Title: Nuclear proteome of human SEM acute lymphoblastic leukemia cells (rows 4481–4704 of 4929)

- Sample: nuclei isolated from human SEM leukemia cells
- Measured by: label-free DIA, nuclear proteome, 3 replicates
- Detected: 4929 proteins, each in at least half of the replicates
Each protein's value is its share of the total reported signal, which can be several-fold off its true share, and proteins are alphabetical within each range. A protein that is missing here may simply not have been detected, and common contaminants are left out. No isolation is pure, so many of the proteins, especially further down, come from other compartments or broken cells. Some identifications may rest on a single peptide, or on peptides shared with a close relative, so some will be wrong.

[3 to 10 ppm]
ACAD10 (Acyl-CoA dehydrogenase family member 10); ACSL1 (Long-chain-fatty-acid--CoA ligase 1): usual location: mitochondrion and peroxisome; ACTB (Actin, cytoplasmic 1): usual location: cytoplasm and cytoskeleton; ADA2 (Adenosine deaminase 2): usual location: secreted; ADGRE5 (Adhesion G protein-coupled receptor E5): usual location: cell membrane and secreted; ADPGK (ADP-dependent glucokinase): usual location: secreted; ALG5 (Dolichyl-phosphate beta-glucosyltransferase): usual location: endoplasmic reticulum; ANTKMT (Adenine nucleotide translocase lysine N-methyltransferase): usual location: mitochondrion; AP4B1 (AP-4 complex subunit beta-1): usual location: Golgi; APC2 (Adenomatous polyposis coli protein 2): usual location: cytoplasm and cytoskeleton; ARHGAP25 (Rho GTPase-activating protein 25).
ARL13B (ADP-ribosylation factor-like protein 13B): usual location: cell projection and cilium membrane; ARL8A (ADP-ribosylation factor-like protein 8A): usual location: late endosome membrane and lysosome; ARMCX2 (Armadillo repeat-containing X-linked protein 2): usual location: mitochondrion; ATAD3B (ATPase family AAA domain-containing protein 3B): usual location: mitochondrion; ATAT1 (Alpha-tubulin N-acetyltransferase 1): usual location: cytoplasm and membrane; ATP6V1D (V-type proton ATPase subunit D): usual location: membrane and cytoplasmic vesicle; BABAM1 (BRISC and BRCA1-A complex member 1): usual location: cytoplasm and nucleus; BCL2L13 (Bcl-2-like protein 13): usual location: mitochondrion and nucleus; BEND4 (BEN domain-containing protein 4); BHLHE41 (Class E basic helix-loop-helix protein 41): usual location: nucleus; BRAT1 (Integrator complex assembly factor BRAT1): usual location: nucleus and cytoplasm.
C12orf4; C15orf39 (Uncharacterized protein C15orf39); CACUL1 (CDK2-associated and cullin domain-containing protein 1); CDCA8 (Borealin): usual location: nucleus and nucleolus; CEP43 (Centrosomal protein 43): usual location: cytoplasm and cytoskeleton; CEP85 (Centrosomal protein of 85 kDa): usual location: cytoplasm and cytoskeleton; CLOCK (Circadian locomoter output cycles protein kaput): usual location: nucleus and cytoplasm; CNN2 (Calponin-2); COQ10B (Coenzyme Q-binding protein COQ10 homolog B, mitochondrial): usual location: mitochondrion; CSGALNACT2 (Chondroitin sulfate N-acetylgalactosaminyltransferase 2): usual location: Golgi; CTPS1 (CTP synthase 1): usual location: cytoplasm and cytosol.
DCP1B (mRNA-decapping enzyme 1B): usual location: cytoplasm and nucleus; DCXR (L-xylulose reductase): usual location: membrane; DDX10 (Probable ATP-dependent RNA helicase DDX10): usual location: cytoplasm and nucleus; DDX19A (ATP-dependent RNA helicase DDX19A): usual location: cytoplasm and nucleus; DHRS4 (Dehydrogenase/reductase SDR family member 4): usual location: peroxisome and nucleus; DIAPH2 (Protein diaphanous homolog 2): usual location: cytoplasm and cytosol; DIP2A (Disco-interacting protein 2 homolog A): usual location: cell membrane and mitochondrion; DNAJC25 (DnaJ homolog subfamily C member 25): usual location: membrane; DOCK4 (Dedicator of cytokinesis protein 4): usual location: cell membrane and cell projection; DTNBP1 (Dysbindin): usual location: cytoplasm and cytoplasmic vesicle membrane; DUSP14 (Dual specificity protein phosphatase 14).
E2F2 (Transcription factor E2F2): usual location: nucleus; E2F4 (Transcription factor E2F4): usual location: nucleus; EAF1 (ELL-associated factor 1): usual location: nucleus and cajal body; EDRF1 (Erythroid differentiation-related factor 1): usual location: nucleus; EIF1 (Eukaryotic translation initiation factor 1): usual location: cytoplasm; ELK3 (ETS domain-containing protein Elk-3): usual location: nucleus; ELMOD2 (ELMO domain-containing protein 2); ENTR1 (Endosome-associated-trafficking regulator 1): usual location: cytoplasm and early endosome; ERF (ETS domain-containing transcription factor ERF): usual location: nucleus; FAM117B (Protein FAM117B); FAM78B (Protein FAM78B).
FANCB (Fanconi anemia group B protein): usual location: nucleus; FANCG (Fanconi anemia group G protein): usual location: nucleus and cytoplasm; FBRSL1 (Fibrosin-1-like protein); FER (Tyrosine-protein kinase Fer): usual location: cytoplasm and cytoskeleton; FTO (Alpha-ketoglutarate-dependent dioxygenase FTO): usual location: nucleus and cytoplasm; GET4 (Golgi to ER traffic protein 4 homolog): usual location: cytoplasm and cytosol; GLB1 (Beta-galactosidase): usual location: lysosome and cytoplasm; GLE1 (mRNA export factor GLE1): usual location: nucleus and cytoplasm; GNA12 (Guanine nucleotide-binding protein subunit alpha-12): usual location: cell membrane and lateral cell membrane; GNG2 (Guanine nucleotide-binding protein G(I)/G(S)/G(O) subunit gamma-2): usual location: cell membrane; GON4L (GON-4-like protein): usual location: nucleus.
GPRIN1 (G protein-regulated inducer of neurite outgrowth 1): usual location: cell membrane and cell projection; GRPEL1 (GrpE protein homolog 1, mitochondrial): usual location: mitochondrion; HAUS3 (HAUS augmin-like complex subunit 3): usual location: cytoplasm and cytoskeleton; HEATR5B (HEAT repeat-containing protein 5B): usual location: cytoplasm and perinuclear region; HECA (Headcase protein homolog); HECTD4 (Probable E3 ubiquitin-protein ligase HECTD4): usual location: membrane; HELQ (Helicase POLQ-like): usual location: nucleus and chromosome; HMGN2 (Non-histone chromosomal protein HMG-17): usual location: nucleus and cytoplasm; HMOX2 (Heme oxygenase 2): usual location: microsome membrane and endoplasmic reticulum; HPRT1 (Hypoxanthine-guanine phosphoribosyltransferase): usual location: cytoplasm; HPS6 (BLOC-2 complex member HPS6): usual location: microsome membrane and cytoplasm.
HRAS (GTPase HRas): usual location: cell membrane and Golgi; HSPBP1 (Hsp70-binding protein 1); HUS1 (Checkpoint protein HUS1): usual location: nucleus and cytoplasm; ICMT (Protein-S-isoprenylcysteine O-methyltransferase): usual location: endoplasmic reticulum; IPO8 (Importin-8): usual location: cytoplasm and nucleus; ITPRID2 (Protein ITPRID2): usual location: cytoplasm; KANK2 (KN motif and ankyrin repeat domain-containing protein 2): usual location: cytoplasm and mitochondrion; KATNAL1 (Katanin p60 ATPase-containing subunit A-like 1): usual location: cytoplasm and cytoskeleton; KIAA1958 (Uncharacterized protein KIAA1958); KIF14 (Kinesin-like protein KIF14): usual location: nucleus and cytoplasm; KIF3A (Kinesin-like protein KIF3A): usual location: cytoplasm and cytoskeleton.
LCMT2 (tRNA wybutosine-synthesizing protein 4); LEPROTL1 (Leptin receptor overlapping transcript-like 1): usual location: membrane; LIN28B (Protein lin-28 homolog B): usual location: nucleus and nucleolus; LPCAT1 (Lysophosphatidylcholine acyltransferase 1): usual location: endoplasmic reticulum and Golgi; LPGAT1 (Acyl-CoA:lysophosphatidylglycerol acyltransferase 1): usual location: endoplasmic reticulum; LTA4H (Leukotriene A-4 hydrolase): usual location: cytoplasm; MADD (MAP kinase-activating death domain protein): usual location: cell membrane and cytoplasm; MAGED2 (Melanoma-associated antigen D2); MCMBP (Mini-chromosome maintenance complex-binding protein): usual location: nucleus; MED11 (Mediator of RNA polymerase II transcription subunit 11): usual location: nucleus; MED26 (Mediator of RNA polymerase II transcription subunit 26): usual location: nucleus.
METTL15 (12S rRNA N(4)-cytidine methyltransferase METTL15): usual location: mitochondrion; MFN1 (Mitofusin-1): usual location: mitochondrion and cytoplasm; MFSD9 (Major facilitator superfamily domain-containing protein 9): usual location: membrane; MIA2 (Melanoma inhibitory activity protein 2): usual location: endoplasmic reticulum; MMS19 (MMS19 nucleotide excision repair protein homolog): usual location: nucleus and cytoplasm; MPV17 (Mitochondrial inner membrane protein Mpv17): usual location: mitochondrion; MTERF3 (Transcription termination factor 3, mitochondrial): usual location: mitochondrion; MTG1 (Mitochondrial ribosome-associated GTPase 1): usual location: mitochondrion; MYO3B (Myosin-IIIb): usual location: cytoplasm and cytoskeleton; MZB1 (Marginal zone B- and B1-cell-specific protein): usual location: endoplasmic reticulum and secreted; NAA16 (N-alpha-acetyltransferase 16, NatA auxiliary subunit).
NABP1 (SOSS complex subunit B2): usual location: nucleus; NDRG1 (Protein NDRG1): usual location: cytoplasm and cytosol; NFIX (Nuclear factor 1 X-type): usual location: nucleus; NME7 (Nucleoside diphosphate kinase homolog 7): usual location: cytoplasm and cytoskeleton; NR1I3 (Nuclear receptor subfamily 1 group I member 3): usual location: nucleus and cytoplasm; NRAS (GTPase NRas): usual location: cell membrane and Golgi; NUDCD1 (NudC domain-containing protein 1): usual location: cytoplasm and nucleus; NUP107 (Nuclear pore complex protein Nup107): usual location: nucleus and nuclear pore complex; NUP160 (Nuclear pore complex protein Nup160): usual location: nucleus and nuclear pore complex; NUP42 (Nucleoporin NUP42): usual location: nucleus and nuclear pore complex; OBI1 (ORC ubiquitin ligase 1): usual location: chromosome.
OSBPL2 (Oxysterol-binding protein-related protein 2): usual location: cytoplasm and cytosol; OSBPL5 (Oxysterol-binding protein-related protein 5): usual location: endoplasmic reticulum; OTUB1 (Ubiquitin thioesterase OTUB1): usual location: cytoplasm; PAK1 (Serine/threonine-protein kinase PAK 1): usual location: cytoplasm and cell junction; PALB2 (Partner and localizer of BRCA2): usual location: nucleus; PARG (Poly(ADP-ribose) glycohydrolase): usual location: nucleus and cytoplasm; PDCD11 (Protein RRP5 homolog): usual location: nucleus and nucleolus; PDCD6IP (Programmed cell death 6-interacting protein): usual location: cytoplasm and cytosol; PEG10 (Retrotransposon-derived protein PEG10): usual location: extracellular vesicle membrane and cytoplasm; PEX1 (Peroxisomal ATPase PEX1): usual location: cytoplasm and cytosol; PIMREG (Protein PIMREG): usual location: nucleus and nucleolus.
PIP5K1C (Phosphatidylinositol 4-phosphate 5-kinase type-1 gamma): usual location: cell membrane and endomembrane system; PJA1 (E3 ubiquitin-protein ligase Praja-1); PKN1 (Serine/threonine-protein kinase N1): usual location: cytoplasm and nucleus; PLD4 (5'-3' exonuclease PLD4): usual location: endoplasmic reticulum and Golgi; PODXL (Podocalyxin): usual location: apical cell membrane and cell projection; POF1B (Protein POF1B): usual location: cell junction and tight junction; PPA1 (Inorganic pyrophosphatase): usual location: cytoplasm; PREX1 (Phosphatidylinositol 3,4,5-trisphosphate-dependent Rac exchanger 1 protein): usual location: cytoplasm and cytosol; PRKACB (cAMP-dependent protein kinase catalytic subunit beta): usual location: cytoplasm and cell membrane; PRKCI (Protein kinase C iota type): usual location: cytoplasm and membrane; PRPF40B (Pre-mRNA-processing factor 40 homolog B): usual location: nucleus.
PSMB10 (Proteasome subunit beta type-10): usual location: cytoplasm and nucleus; PTPDC1 (Protein tyrosine phosphatase domain-containing protein 1); RAB2B (Ras-related protein Rab-2B): usual location: cell membrane and endoplasmic reticulum; RAD54L2 (Helicase ARIP4): usual location: nucleus; RASA1 (Ras GTPase-activating protein 1): usual location: cytoplasm; RASGRP2 (RAS guanyl-releasing protein 2): usual location: cytoplasm and cytosol; RASSF5 (Ras association domain-containing protein 5): usual location: cytoplasm and cytoskeleton; RB1CC1 (RB1-inducible coiled-coil protein 1): usual location: nucleus and cytoplasm; RC3H1 (Roquin-1): usual location: cytoplasm and p-body; RCN2 (Reticulocalbin-2): usual location: endoplasmic reticulum; REPIN1 (DNA-binding protein REPIN1): usual location: nucleus and cytoplasm.
REXO1 (RNA exonuclease 1 homolog): usual location: nucleus; RGS22 (Regulator of G-protein signaling 22): usual location: cytoplasm and nucleus; RNF4 (E3 ubiquitin-protein ligase RNF4): usual location: cytoplasm and nucleus; RORB (Nuclear receptor ROR-beta): usual location: nucleus and nucleoplasm; RRAGC (Ras-related GTP-binding protein C): usual location: cytoplasm and nucleus; RRP36 (Ribosomal RNA processing protein 36 homolog): usual location: nucleus and nucleolus; RSAD1 (Radical S-adenosyl methionine domain-containing protein 1, mitochondrial): usual location: mitochondrion; RTTN (Rotatin): usual location: cytoplasm and cytoskeleton; S100A6 (Protein S100-A6): usual location: nucleus and cytoplasm; SCARB1 (Scavenger receptor class B member 1): usual location: cell membrane and membrane; SCLT1 (Sodium channel and clathrin linker 1): usual location: cytoplasm and cytoskeleton.
SCML4 (Sex comb on midleg-like protein 4): usual location: nucleus; SDCBP (Syntenin-1): usual location: cell junction and focal adhesion; SEMA4C (Semaphorin-4C): usual location: postsynaptic density membrane and cytoplasmic vesicle; SGO1 (Shugoshin 1): usual location: nucleus and chromosome; SIMC1 (SUMO-interacting motif-containing protein 1): usual location: nucleus and pml body; SIRT3 (NAD-dependent protein deacetylase sirtuin-3, mitochondrial): usual location: mitochondrion; SKI (Ski oncogene): usual location: nucleus; SLC10A7 (Sodium/bile acid cotransporter 7): usual location: cell membrane and endoplasmic reticulum; SLC12A9 (Solute carrier family 12 member 9): usual location: cell membrane and lysosome; SLC25A36 (Solute carrier family 25 member 36): usual location: mitochondrion; SLC25A51 (Mitochondrial nicotinamide adenine dinucleotide transporter SLC25A51): usual location: mitochondrion.
SNAPC1 (snRNA-activating protein complex subunit 1): usual location: nucleus; SP4 (Transcription factor Sp4): usual location: nucleus; SPATS2 (Spermatogenesis-associated serine-rich protein 2): usual location: cytoplasm; SPG11 (Spatacsin): usual location: cytoplasm and cytosol; SRM (Spermidine synthase); STK38L (Serine/threonine-protein kinase 38-like): usual location: cytoplasm and cytoskeleton; STRN4 (Striatin-4): usual location: cytoplasm; STX17 (Syntaxin-17): usual location: endoplasmic reticulum and smooth endoplasmic reticulum membrane; SYNJ2 (Synaptojanin-2): usual location: cytoplasm and cell membrane; TAP2 (Antigen peptide transporter 2): usual location: endoplasmic reticulum; TEAD3 (Transcriptional enhancer factor TEF-5): usual location: nucleus.
TEDC2 (Tubulin epsilon and delta complex protein 2): usual location: cell projection and cilium; TENT4B (Terminal nucleotidyltransferase 4B): usual location: nucleus and nucleolus; TERF1 (Telomeric repeat-binding factor 1): usual location: nucleus and cytoplasm; TFEB (Transcription factor EB): usual location: nucleus and cytoplasm; THAP3 (THAP domain-containing protein 3); THOP1 (Thimet oligopeptidase): usual location: cytoplasm; THUMPD1 (THUMP domain-containing protein 1); TMEM143 (Transmembrane protein 143): usual location: membrane; TMEM168 (Transmembrane protein 168): usual location: nucleus; TMEM177 (Transmembrane protein 177): usual location: mitochondrion; TMPPE (Transmembrane protein with metallophosphoesterase domain): usual location: membrane.
TOPORS (E3 ubiquitin-protein ligase Topors): usual location: nucleus and pml body; TRAPPC9 (Trafficking protein particle complex subunit 9): usual location: Golgi and endoplasmic reticulum; TRIM14 (Tripartite motif-containing protein 14): usual location: mitochondrion and cytoplasmic vesicle; TRIO (Triple functional domain protein): usual location: cytoplasm and cell projection; TRIP13 (Pachytene checkpoint protein 2 homolog); TTC21B (Tetratricopeptide repeat protein 21B): usual location: cytoplasm and cytoskeleton; TTC9C (Tetratricopeptide repeat protein 9C); TUBE1 (Tubulin epsilon chain): usual location: cytoplasm and cytoskeleton; TUT4 (Terminal uridylyltransferase 4): usual location: nucleus and cytoplasm; UBE3A (Ubiquitin-protein ligase E3A): usual location: cytoplasm and nucleus; UBE4B (Ubiquitin conjugation factor E4 B): usual location: cytoplasm and nucleus.
UBTD2 (Ubiquitin domain-containing protein 2): usual location: cytoplasm; UPF3A (Regulator of nonsense transcripts 3A): usual location: nucleus and cytoplasm; VPS13B (Intermembrane lipid transfer protein VPS13B): usual location: recycling endosome membrane and cytoplasmic vesicle; WDR45B (WD repeat domain phosphoinositide-interacting protein 3): usual location: preautophagosomal structure and lysosome; XPOT (Exportin-T): usual location: nucleus and cytoplasm; ZBTB3 (Zinc finger and BTB domain-containing protein 3): usual location: nucleus; ZFHX3 (Zinc finger homeobox protein 3): usual location: nucleus and cytoplasm; ZMYM1 (Zinc finger MYM-type protein 1): usual location: nucleus; ZMYM6 (Zinc finger MYM-type protein 6): usual location: nucleus; ZNF219 (Zinc finger protein 219): usual location: nucleus; ZNF253 (Zinc finger protein 253): usual location: nucleus.
ZNF319 (Zinc finger protein 319): usual location: nucleus; ZNF451 (E3 SUMO-protein ligase ZNF451): usual location: nucleus and pml body; ZNF608 (Zinc finger protein 608); ZRANB3 (DNA annealing helicase and endonuclease ZRANB3): usual location: nucleus and chromosome.